Title: Cdkn1a Cyclin-dependent kinase inhibitor 1 in Mus musculus [P39689]

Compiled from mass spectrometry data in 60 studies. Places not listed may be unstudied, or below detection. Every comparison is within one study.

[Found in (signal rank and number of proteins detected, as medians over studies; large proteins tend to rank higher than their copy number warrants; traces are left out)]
* immortalized bone marrow-derived macrophages — rank 1500 of 4800 (2 studies, 770 to 2300)
* embryonic fibroblasts — rank 2200 of 6400 (7 studies, 1400 to 5700)
* T cells — rank 2500 of 7400 (1 study)
* calvarial osteoblasts — rank 2000 of 4800 (1 study)
* Th2 cells — rank 2600 of 7200 (1 study)
* muscle stem cells — rank 2800 of 6900 (1 study)
* primary myoblasts — rank 2400 of 5000 (2 studies, 2300 to 2500)
* CD8+ T cells — rank 2500 of 5200 (4 studies, 1100 to 3900)
* mammary tumor cells — rank 1900 of 2700 (1 study)
* CD4+ T cells — rank 2800 of 5900 (2 studies, 2400 to 3200)
* bEnd.3 cells — rank 2800 of 5300 (2 studies, 2600 to 3100)
* C2C12 myotubes — rank 2900 of 5300 (2 studies, 1000 to 4700)
* cytotoxic T cells — rank 3300 of 6700 (4 studies, 2900 to 3900)
* mast cells — rank 3400 of 6600 (1 study)
* B16 cells — rank 3300 of 5600 (1 study)
* RAW264.7 cells — rank 3600 of 6200 (1 study)
* bone marrow-derived macrophages — rank 3700 of 6400 (2 studies, 3200 to 4200)
* J774A.1 cells — rank 3600 of 5900 (1 study)
* hepatoma cells — rank 4400 of 8600 (1 study)
* γδT17 cells — rank 3800 of 6100 (1 study)
* cancer-associated fibroblasts — rank 3600 of 5500 (1 study)
* N9 microglia — rank 4000 of 6300 (1 study)
* cortical astrocytes — rank 4200 of 6500 (1 study)
* embryonic stem cells — rank 4600 of 7200 (2 studies, 3800 to 5300)
* lymph node T cells — rank 4600 of 7000 (1 study)
* BV-2 cells — rank 5000 of 8100 (1 study)
* IMG microglial cells — rank 5400 of 8100 (1 study)
* Hepa 1-6 cells — rank 5300 of 7800 (1 study)

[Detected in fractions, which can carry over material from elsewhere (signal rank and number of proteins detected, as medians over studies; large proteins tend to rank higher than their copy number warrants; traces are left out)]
* RAW264.7 cells, phagosomes — rank 200 of 2800 (1 study)

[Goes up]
* primary CD4+ T cells from mice transduced with an empty vector | CD3/CD28 activation for 24 h vs non-stimulated, empty vector | 11-fold (n=4)
* primary CD4+ T cells from mice transduced with an empty vector | CD3/CD28 activation for 48 h vs non-stimulated, empty vector | 14-fold (n=4)
* CD8+ T cells from wild-type mice | CD3/CD28 stimulation for 48 h vs not stimulated, Foxk1 knockout | quantified only in KO 48 h (n=4)
* in vitro activated cytotoxic T lymphocytes from mouse, maintained in IL-2 | 4.5 h anti-CD3 restimulation vs IL-2 only, wild type | 1.6-fold (n=4)
* in vitro activated cytotoxic T lymphocytes from mouse, maintained in IL-2 | 4.5 h anti-CD3 restimulation vs IL-2 only, Usp30 knockout | 1.6-fold (n=4)
* mouse cytotoxic T lymphocytes (CD8+ effector T cells) expanded in culture | anti-CD3 restimulation (4.5 h) vs IL-2 maintained unstimulated, both untreated | 1.9-fold (n=4)
* mouse embryonic fibroblasts and early iPSC colonies during reprogramming with Yamanaka factors | day 3 vs day 0 of reprogramming, CYLD-deficient | 1.6-fold (n=3)
* mouse embryonic stem cell-derived gastruloids | 72 h vs 0 h | quantified only in 72 h (n=3)
* mouse embryonic stem cell-derived gastruloids | 96 h vs 0 h | quantified only in 96 h (n=3)
* mouse Hepa1-6 hepatoma cells | 6-AN/Cys@ZIF-8 (24 h) vs untreated | 2.8-fold (n=4)
* allograft tumors of mouse melanoma cells grown in C57BL/6 mice | Ndufs4 knockout vs non-targeting control | 1.5-fold (n=4)
* MutuDC dendritic cell line from mouse | CpG vs mock | quantified only in CpG (n=3)
* MutuDC dendritic cell line from mouse | bafilomycin A1 vs mock | quantified only in BafA1 (n=3)
* RAW264.7-Dox-Cas9 mouse macrophage cells with Cas9 induced by doxycycline | Psmb7 knockout vs ROSA control knockout, untreated | 2.1-fold (n=3)
* RAW264.7-Dox-Cas9 mouse macrophage cells with Cas9 induced by doxycycline | Psmb7 knockout vs ROSA control knockout, both stimulated with LPS | 1.9-fold (n=3)

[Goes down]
* subcellular fractions of mouse Ba/F3 cells expressing FLT3-ITD in the juxtamembrane domain | midostaurin (100 nM, 24 h) vs untreated | quantified only in JMD F2 untreated (n=3)
* bone marrow-derived macrophages differentiated in vitro with M-CSF from C57BL/6J mice | LPS plus dexamethasone vs LPS alone (24 h) | 1.8-fold (n=4)
* C2C12 mouse myotubes | sorafenib vs DMSO | 2.1-fold (n=3)
* activated OT-1 CD8 T cells expanded in culture from mouse lymph nodes, fixed and sorted by cell cycle phase | late G1 (high phospho-Rb) vs G0/early G1 (low phospho-Rb) | 2.7-fold (n=3)
* in vitro activated cytotoxic T lymphocytes from mouse, maintained in IL-2 | cycloheximide vs none, during 4.5 h anti-CD3 restimulation, wild type | 4.1-fold (n=4)
* in vitro activated cytotoxic T lymphocytes from mouse, maintained in IL-2 | cycloheximide vs none, during 4.5 h anti-CD3 restimulation, Usp30 knockout | 3.8-fold (n=4)
* mouse embryonic fibroblasts and early iPSC colonies during reprogramming with Yamanaka factors | CYLD-deficient vs wild-type, day 4 of reprogramming | 1.6-fold (n=3)
* immortalized adult-derived mouse microglial (IMG) cells | Kdm5b knockout pool vs wild type, both with 50 mM ethanol for 24 h | 2-fold (n=3)
* immortalized bone-marrow-derived macrophages from mice | Pam3CSK4 priming then transfected Kdo2-lipid A vs untreated | 2.8-fold (n=3)
* immortalized bone-marrow-derived macrophages from mice | Pam3CSK4 priming then transfected lipid IVa vs untreated | 2.4-fold (n=3)
* quiescent primary lung fibroblasts from mice, grown to confluence in culture | 32 °C vs 37 °C, both in 350 mOsm/l medium | 1.6-fold (n=2)

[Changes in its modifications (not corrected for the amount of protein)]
* S2 phosphorylation (P39689): mouse Ba/F3 pro-B cells expressing JAK2 | EPO vs untreated, wild-type JAK2 | 1.8-fold higher (n=4)
* S2 phosphorylation (P39689): mouse Ba/F3 pro-B cells expressing JAK2 | ruxolitinib and EPO vs EPO alone, wild-type JAK2 | 1.8-fold lower (n=4)
* S78 phosphorylation (P39689): mouse 3T3-L1 adipocytes differentiated in culture | chronic insulin vs untreated, both insulin-stimulated | 2.8-fold higher (n=4)
* S78 phosphorylation (P39689): mouse 3T3-L1 adipocytes differentiated in culture | TNF vs untreated, both insulin-stimulated | 1.6-fold higher (n=4)
* S78 phosphorylation (P39689): mouse 3T3-L1 adipocytes differentiated in culture | chronic insulin vs untreated, both unstimulated | 2.6-fold higher (n=4)
* S78 phosphorylation (P39689): mouse 3T3-L1 adipocytes differentiated in culture | dexamethasone vs untreated, both unstimulated | 1.6-fold higher (n=4)
* S78 phosphorylation (P39689): mouse 3T3-L1 adipocytes differentiated in culture | TNF vs untreated, both unstimulated | 1.9-fold higher (n=4)
* S78 phosphorylation (P39689): mouse Ba/F3 pro-B cells expressing JAK2 | EPO vs untreated, wild-type JAK2 | 1.9-fold higher (n=4)
* S78 phosphorylation (P39689): mouse Ba/F3 pro-B cells expressing JAK2 | ruxolitinib and EPO vs EPO alone, wild-type JAK2 | 1.9-fold lower (n=4)
* S78 phosphorylation (P39689): mouse embryonic stem cells (E14TG2a) differentiated towards epiblast-like cells | 24 h of epiblast-like cell induction vs untreated | 3.8-fold lower (n=4)
* S78 phosphorylation (P39689): mouse embryonic stem cells (E14TG2a) differentiated towards epiblast-like cells | 72 h of epiblast-like cell induction vs untreated | quantified only in 0 min (n=4)
* S78 phosphorylation (P39689): quiescent primary lung fibroblasts from mice, grown to confluence in culture | 450 mOsm/l medium vs 350 mOsm/l control, both at 37 °C | 1.5-fold lower (n=2)
* S78 phosphorylation (P39689): quiescent primary lung fibroblasts from mice, grown to confluence in culture | 32 °C vs 37 °C, both in 350 mOsm/l medium | 2.3-fold lower (n=2)
* S78 phosphorylation (P39689): mouse NIH3T3 cell clones stably expressing human Erk1 | day 3 vs day 1 after plating, Erk1 R84H | 2.6-fold lower (n=3)
* S78 phosphorylation (P39689): mouse NMuMG mammary epithelial cells stably expressing the indicated construct | full-length Fgfr2 overexpression vs GFP | 1.6-fold lower (n=4)